## fabZ 3-hydroxyacyl-[acyl-carrier-protein] dehydratase in Roseburia intestinalis

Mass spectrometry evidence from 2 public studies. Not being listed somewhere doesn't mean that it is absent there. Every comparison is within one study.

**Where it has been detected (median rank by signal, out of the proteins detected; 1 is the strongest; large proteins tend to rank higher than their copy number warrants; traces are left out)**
- cultured cells — rank 800 of 1600 (2 studies, 390 to 1200)

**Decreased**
- duloxetine vs DMSO control [Roseburia intestinalis cultures grown anaerobically in mGAM medium]: 1.5-fold (n=3)
- duloxetine plus isosteviol vs DMSO control [Roseburia intestinalis cultures grown anaerobically in mGAM medium]: 2.1-fold (n=3)